## Cht5 – Chitinase 5 in Drosophila melanogaster

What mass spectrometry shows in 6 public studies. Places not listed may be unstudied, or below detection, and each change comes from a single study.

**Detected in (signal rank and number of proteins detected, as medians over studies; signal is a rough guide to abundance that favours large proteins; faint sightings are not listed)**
* trachea [rank 150 of 700 (1 study)]
* prepupa [rank 2400 of 6900 (1 study)]
* head [rank 3200 of 6200 (2 studies, 2900 to 3600)]

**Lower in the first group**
* indirect flight muscles of adult Drosophila melanogaster | salm knockdown vs wild type | 1.8x (n=2)
* wing imaginal discs of third-instar larvae of Drosophila melanogaster | additional heterozygous Xrp1 M2-73 mutation vs RpS3 heterozygous mutant alone | 1.8x (n=3)

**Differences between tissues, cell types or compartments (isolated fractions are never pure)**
* Drosophila melanogaster | jump muscle vs flight muscle | 2x lower (n=2)